CBFB, Core-binding factor subunit beta in Homo sapiens [Q13951] (entries 1 to 242 of 728)

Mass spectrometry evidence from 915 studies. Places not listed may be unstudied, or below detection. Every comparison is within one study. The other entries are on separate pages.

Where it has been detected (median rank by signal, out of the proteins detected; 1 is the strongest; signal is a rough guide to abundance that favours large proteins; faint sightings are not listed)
• CD8+ CAR-T cells; #480 of 6400 (1 study)
• CD4+ CAR-T cells; #500 of 5100 (1 study)
• SEM cells; #640 of 8100 (1 study)
• neuroblastoma cells; #510 of 3800 (1 study)
• mobilized peripheral blood CD34+ cells; #810 of 8300 (1 study)
• MD55A3 cells; #850 of 7700 (1 study)
• leukemic stem/progenitor cells; #870 of 7800 (1 study)
• aortic smooth muscle cells; #730 of 5300 (1 study)
• Mast97 cells; #940 of 8700 (1 study)
• SW620 cells; #800 of 5000 (6 studies, 620 to 1400)
• hESC-derived organoids; #960 of 7200 (1 study)
• induced regulatory T cells; #690 of 3500 (1 study)
• OPM-2 cells; #1100 of 8100 (1 study)
• MAST109 cells; #1100 of 8700 (1 study)
• SK-MEL-147 cells; #1100 of 8000 (1 study)
• T cells; #760 of 3900 (6 studies, 230 to 1300)
• LP-1 cells; #1100 of 8100 (1 study)
• Jurkat cells; #970 of 5900 (18 studies, middle half 780 to 1200)
• lymphoma cell lines; #1200 of 9100 (1 study)
• SK-MEL-239 cells; #940 of 4700 (1 study)
• KARPAS-45 cells; #790 of 3400 (1 study)
• NCI-H1975 cells; #1200 of 7900 (1 study)
• AML cells; #1100 of 5800 (4 studies, 790 to 2800)
• HCT-15 cells; #1100 of 5900 (2 studies, 320 to 1800)
• HUVEC-CS cells; #1100 of 5900 (1 study)
• CD8+ T cell clones; #760 of 2800 (1 study)
• BLM cells; #1200 of 7700 (1 study)
• LOUCY cells; #860 of 3600 (1 study)
• activated CD4+ T cells; #850 of 3400 (1 study)
• RS4;11 cells; #1100 of 5800 (1 study)
• P12-ICHIKAWA cells; #850 of 3300 (1 study)
• BT40 cells; #1000 of 4600 (1 study)
• K029A cells; #1200 of 6300 (1 study)
• thymus; #840 of 3100 (1 study)
• SK-N-BE(2)-C cells; #1100 of 4700 (1 study)
• MOLT-16 cells; #900 of 3400 (1 study)
• pelvis; #1200 of 5400 (1 study)
• T-ALL cells; #1100 of 4800 (2 studies, 580 to 1600)
• SUP-T1 cells; #820 of 2700 (2 studies, 660 to 970)
• HSB-2 cells; #910 of 3300 (1 study)
• U251 cells; #1200 of 5400 (3 studies, 920 to 1400)
• MOLT-4 cells; #1200 of 5600 (2 studies)
• U937 cells; #1200 of 5800 (5 studies, 980 to 2600)
• iPSC-derived neurons; #1300 of 6900 (5 studies, 890 to 2600)
• LN-18 cells; #770 of 2300 (1 study)
• CD34+ hematopoietic stem/progenitor cells; #1400 of 7000 (1 study)
• SK-MEL-2 cells; #1300 of 6600 (1 study)
• LX-2 cells; #1400 of 7300 (2 studies, 1200 to 1600)
• KCNR cells; #1500 of 8700 (1 study)
• HMEC-1 cells; #960 of 3300 (1 study)
• LPS141 cells; #1400 of 6600 (1 study)
• colon cancer cells; #1300 of 6100 (1 study)
• IMR-90 cells; #1500 of 7500 (1 study)
• A375R cells; #1300 of 5600 (1 study)
• U1 cells (Homo sapiens with Human immunodeficiency virus 1); #1400 of 6400 (1 study)
• LUHMES cells; #1200 of 4700 (2 studies, 900 to 1500)
• CCRF-CEM cells; #1100 of 3600 (1 study)
• SeAx cells; #1000 of 3500 (1 study)
• vertebra; #1300 of 5700 (1 study)
• PEER cells; #1000 of 3400 (1 study)
• ALL-SIL cells; #1000 of 3300 (1 study)
• CD4+CCR6+ T cells; #1200 of 5000 (1 study)
• microglia; #1500 of 7200 (1 study)
• KM12SM cells; #1400 of 6700 (1 study)
• peripheral blood mononuclear cells; #1400 of 6100 (4 studies, 1100 to 1700)
• Ewing sarcoma cells; #1500 of 7300 (1 study)
• A431 cells; #1600 of 7900 (3 studies, 990 to 2000)
• CD4+ T cells; #1300 of 5200 (4 studies, 840 to 1800)
• stem cell-derived islets; #1200 of 4700 (1 study)
• KG-1a cells; #1400 of 6000 (1 study)
• OECM-1 cells; #1500 of 6700 (1 study)
• AML blasts; #1400 of 5800 (2 studies, 920 to 1800)
• bone marrow; #1100 of 3800 (2 studies)
• OCI-AML5 cells; #1400 of 5900 (1 study)
• HEL cells; #1300 of 5500 (1 study)
• ML-2 cells; #1400 of 5800 (1 study)
• coronary artery endothelial cells; #1300 of 4800 (2 studies, 810 to 1700)
• EA.hy926 cells; #1600 of 7900 (2 studies, 1200 to 2100)
• memory T cells; #1400 of 5500 (1 study)
• PANC-1 and stellate cell co-culture; #860 of 2200 (1 study)
• K562 cells; #1400 of 6000 (22 studies, middle half 1200 to 2000)
• SKM-1 cells; #1400 of 6000 (1 study)
• COR-L24 cells; #1700 of 8500 (1 study)
• ACH-3P cells; #960 of 2600 (1 study)
• MM.1S cells; #1400 of 5600 (8 studies, middle half 1200 to 2100)
• AGS cells; #1400 of 5300 (3 studies, 1200 to 1700)
• SU-DIPGXIII cells; #980 of 2600 (1 study)
• skin mast cells; #1000 of 2900 (1 study)
• osteosarcoma cells; #1600 of 7100 (1 study)
• adipose tissue mast cells; #1100 of 3000 (1 study)
• THP-1 cells (Homo sapiens with Semliki Forest virus); #1400 of 4900 (1 study)
• WM239A cells; #1700 of 7200 (1 study)
• hTERT RPE-1 cells; #1700 of 7100 (3 studies, 1400 to 3400)
• NB4 cells; #1400 of 4900 (2 studies, 1200 to 1600)
• PL-21 cells; #1500 of 5700 (1 study)
• H1299 cells; #1700 of 7300 (3 studies, 1000 to 3100)
• HPB-ALL cells; #1200 of 3200 (1 study)
• H1792 cells; #1100 of 2900 (1 study)
• umbilical cord blood; #960 of 2200 (1 study)
• naive T cells; #1500 of 5400 (1 study)
• LN-229 cells; #920 of 2000 (2 studies, 530 to 1300)
• pancreatic β-like cell spheroids; #1000 of 2400 (1 study)
• brain endothelial cells; #1900 of 8500 (1 study)
• OV81.2 cells; #1800 of 7200 (1 study)
• SW480 cells; #1700 of 6700 (8 studies, middle half 1500 to 2400)
• Ishikawa cells; #1500 of 5400 (2 studies, 1300 to 1800)
• Ramos cells; #1600 of 5500 (4 studies, 1000 to 1800)
• bone marrow plasma cells; #1400 of 4400 (2 studies, 940 to 1900)
• skin-derived mast cells; #1400 of 4100 (1 study)
• JeKo-1 cells; #1600 of 5500 (1 study)
• HEL92.1.7 cells; #1600 of 5800 (1 study)
• tonsil; #1300 of 3600 (2 studies, 1200 to 1400)
• iPSC-derived midbrain dopaminergic neurons; #1800 of 6800 (2 studies, 1700 to 1800)
• BT-549 cells; #1600 of 5900 (4 studies, 1400 to 2600)
• LS174T cells; #1500 of 4700 (2 studies, 1400 to 1500)
• peripheral blood leukocytes; #1400 of 4100 (1 study)
• SK-MEL-28 cells; #2300 of 11000 (1 study)
• regulatory T cells; #1200 of 3100 (1 study)
• MDA-MB-231-LM2 cells; #1600 of 5600 (1 study)
• peripheral blood AML blasts; #1600 of 5500 (1 study)
• conventional CD4+ T cells; #1200 of 3000 (1 study)
• iPSC-derived cardiomyocytes; #1800 of 6500 (3 studies, 1400 to 4300)
• THP-1 macrophages; #1600 of 5500 (7 studies, 620 to 3600)
• breast tumor; #1500 of 4900 (3 studies, 1500 to 2100)
• acute myeloid leukemia cells; #1400 of 4300 (1 study)
• KG-1 cells; #1700 of 6000 (1 study)
• AC16 cells; #1800 of 6500 (2 studies, 1300 to 2200)
• OCI-AML2 cells; #1600 of 5200 (2 studies, 1400 to 1800)
• Panc-1 cells; #1800 of 6200 (6 studies, 930 to 3800)
• lung endothelial cells; #2100 of 8500 (1 study)
• SNU-C5 cells (Homo sapiens with Escherichia coli); #2100 of 9100 (1 study)
• trophectoderm-like cells; #2100 of 8600 (1 study)
• CD3+ T cells; #1200 of 3100 (1 study)
• articular chondrocytes; #1900 of 7200 (1 study)
• T-REx-293 cells; #1900 of 7100 (2 studies, 1400 to 2300)
• kidney endothelial cells; #2100 of 8500 (1 study)
• DU145 cells; #1800 of 6200 (2 studies, 1400 to 2200)
• H441 cells; #2000 of 7600 (3 studies, 1700 to 2500)
• THP-1 cells; #1500 of 4400 (19 studies, middle half 1100 to 1800)
• EBC-1 cells; #1600 of 5000 (2 studies, 1300 to 1900)
• BJ-5ta cells; #1800 of 6400 (1 study)
• MDA-MB-415 cells; #1400 of 4000 (1 study)
• BE(2)-C cells; #2000 of 7400 (1 study)
• monocytes; #1400 of 3900 (1 study)
• MV4-11 cells; #1800 of 6300 (6 studies, 800 to 2000)
• HaCaT cells; #1700 of 5800 (5 studies, 1000 to 3800)
• A375 cells; #1700 of 5800 (13 studies, middle half 1300 to 2300)
• MOLM-13 cells; #2000 of 7600 (2 studies, 1900 to 2100)
• differentiated neural progenitor cells; #1800 of 5900 (1 study)
• PLB-985 cells; #1800 of 5900 (1 study)
• melanoma tumor; #1200 of 2700 (1 study)
• SW48 cells; #1300 of 3400 (1 study)
• ACHN cells; #1400 of 3400 (1 study)
• HGEK-16 gingival keratinocytes (Homo sapiens with Aggregatibacter aphrophilus); #1300 of 3300 (1 study)
• HMy2.C1R cells; #2000 of 7700 (1 study)
• RKO cells; #1700 of 5600 (8 studies, middle half 1700 to 2200)
• KM12L4a cells; #1800 of 5600 (1 study)
• neuroepithelial stem cells; #1300 of 3200 (1 study)
• HEK293A cells; #1500 of 4400 (1 study)
• SET-2 cells; #1800 of 5900 (1 study)
• Caki-1 cells; #1400 of 3400 (1 study)
• MIA PaCa-2 cells; #1700 of 5200 (8 studies, middle half 1400 to 1800)
• B-ALL cells; #1000 of 1800 (1 study)
• Mono-Mac-6 cells; #1800 of 6000 (1 study)
• peripheral blood leukemia cells; #1800 of 5600 (3 studies, 1800 to 1900)
• SNU-C5 cells; #2100 of 8000 (1 study)
• MO3.13 cells; #1200 of 2600 (2 studies, 1100 to 1300)
• HLE-B3 cells; #1600 of 4600 (1 study)
• foreskin fibroblasts; #2000 of 7200 (1 study)
• DLD-1 cells; #1500 of 4200 (8 studies, middle half 1200 to 2000)
• C1R cells; #1100 of 2200 (1 study)
• SiHa cells (Homo sapiens with Human papillomavirus type 16); #1500 of 3900 (1 study)
• EOL-1 cells; #1800 of 5900 (1 study)
• neural stem cells; #2200 of 8400 (2 studies, 2000 to 2400)
• LS180 cells; #2500 of 11000 (1 study)
• DKFZ-BT40 cells; #1800 of 5600 (1 study)
• U-87 MG cells; #2200 of 7900 (2 studies, 1700 to 2600)
• A2780 cells; #1900 of 6100 (4 studies, 740 to 2400)
• epithelial cells; #1300 of 2900 (1 study)
• OCI-AML3 cells; #1600 of 4300 (3 studies, 910 to 1800)
• HEK293 cells; #1900 of 6200 (42 studies, middle half 1500 to 2500)
• bone marrow mesenchymal progenitor cells; #1400 of 3500 (1 study)
• SK-OV-3 cells; #1600 of 4400 (4 studies, 1100 to 2500)
• SQ20B cells; #1400 of 3200 (1 study)
• 293T cells (Homo sapiens with Severe acute respiratory syndrome coronavirus 2); #2100 of 7600 (1 study)
• THP-1 cells (Homo sapiens with Mycobacterium marinum); #1400 of 3100 (1 study)
• UT-7 cells; #1900 of 5900 (1 study)
• pancreatic stellate cells; #1600 of 4200 (1 study)
• Merkel cell carcinoma xenograft tumor (Homo sapiens with Mus musculus); #2500 of 11000 (1 study)
• SNU-423 cells; #2000 of 6600 (1 study)
• RPMI-8226 cells; #1900 of 6200 (2 studies, 1700 to 2200)
• AMO-1 cells; #1600 of 3900 (2 studies, 1100 to 2000)
• HGEK-16 gingival keratinocytes (Homo sapiens with Aggregatibacter aphrophilus with Aggregatibacter actinomycetemcomitans); #1400 of 3300 (1 study)
• Ewing sarcoma xenograft tumors (Homo sapiens with Mus musculus); #1900 of 5600 (1 study)
• blood neutrophils; #1600 of 3900 (8 studies, middle half 1200 to 1700)
• vertebra bone marrow; #1800 of 5400 (1 study)
• cultured cancer cells; #2300 of 8300 (1 study)
• HMC3 cells; #2200 of 8100 (2 studies, 2100 to 2300)
• HGEK-16 gingival keratinocytes; #1400 of 3100 (1 study)
• NALM-6 cells; #2200 of 8100 (1 study)
• BT-20 cells; #1900 of 6000 (2 studies, 820 to 3100)
• 451Lu cells; #1600 of 4000 (1 study)
• low-density neutrophils; #1400 of 3200 (1 study)
• Burkitt lymphoma tumor; #1700 of 4900 (1 study)
• GSC456 glioblastoma stem cells; #2100 of 7000 (1 study)
• JHOC-5 cells; #2100 of 6900 (2 studies, 1700 to 2500)
• double-positive cells; #1900 of 5800 (1 study)
• 293T cells; #2200 of 7600 (1 study)
• HCT116 cells; #1900 of 5400 (31 studies, middle half 1800 to 2600)
• U2OS cells; #1800 of 5000 (19 studies, middle half 1600 to 2500)
• limbal epithelial stem cells; #1600 of 4100 (1 study)
• KM12C cells; #2100 of 6800 (1 study)
• melanoma; #2200 of 7300 (3 studies, 360 to 3400)
• OE33 cells; #1700 of 4600 (2 studies, 1200 to 2200)
• iPSC-derived midbrain progenitor cells; #2100 of 6700 (1 study)
• HL-60 cells; #1900 of 5700 (3 studies, 1400 to 2300)
• colon organoids; #2200 of 7500 (1 study)
• skin organoid epidermis; #2200 of 7100 (1 study)
• HUVEC; #2100 of 6500 (5 studies, 1500 to 3800)
• cardiac endothelial cells; #2400 of 8400 (1 study)
• MFM223 and MDA-MB-231 cells; #2200 of 6900 (1 study)
• iPSC-derived astrocytes (Homo sapiens with JC polyomavirus); #2200 of 7600 (1 study)
• HFFF2 cells (Homo sapiens with Human betaherpesvirus 5); #2100 of 6800 (1 study)
• aortic endothelial cells; #2000 of 6100 (2 studies, 2000 to 2100)
• SNU-387 cells; #2100 of 6300 (2 studies, 1200 to 3000)
• brain microvascular endothelial cells; #1800 of 4900 (5 studies, 1500 to 3400)
• OVCAR-8 cells; #2100 of 6300 (2 studies, 1800 to 2300)
• LNCaP cells; #2100 of 6300 (3 studies, 1900 to 2800)
• Hs 766T cells; #1300 of 2400 (2 studies, 920 to 1600)
• HEK293T cells; #2000 of 5600 (38 studies, middle half 1400 to 2800)
• pancreatic cancer cell lines; #1500 of 3500 (1 study)
• HFF-1 cells (Homo sapiens with Monkeypox virus); #1500 of 3000 (1 study)
• blood outgrowth endothelial cells; #2400 of 8300 (1 study)
• SUM159PT cells; #2000 of 5600 (5 studies, 1000 to 4000)
• pancreatic islets; #2000 of 5800 (2 studies, 1900 to 2100)
• GAMG cells; #2200 of 7000 (2 studies)
• skin fibroblasts; #1800 of 4500 (6 studies, 1100 to 2000)
• NCI-H2030 cells; #2000 of 5600 (2 studies, 1500 to 2500)
• mesenchymal stem cells; #2100 of 6300 (3 studies, 2000 to 2600)
• adipose-derived stem cells; #1500 of 3100 (1 study)
• ECRF24 cells; #1500 of 3300 (1 study)
• MCF10A cells; #2000 of 5600 (7 studies, 1900 to 3200)